PA2824 (histidine kinase) in Pseudomonas aeruginosa

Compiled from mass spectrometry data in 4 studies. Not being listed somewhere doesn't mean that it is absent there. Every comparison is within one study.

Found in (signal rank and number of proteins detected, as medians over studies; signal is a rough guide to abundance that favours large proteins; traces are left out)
cultured cells  rank 2200 of 3500 (2 studies, 1700 to 2600)
cultured cells (Pseudomonas aeruginosa with Pseudomonas phage WCHPA-P1)  rank 2300 of 3400 (1 study)

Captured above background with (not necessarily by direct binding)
heme probe IW28 vs DMSO, in probe-labelled, biotin-enriched proteins from Pseudomonas aeruginosa PAO1 cells: 2.4x (n=4)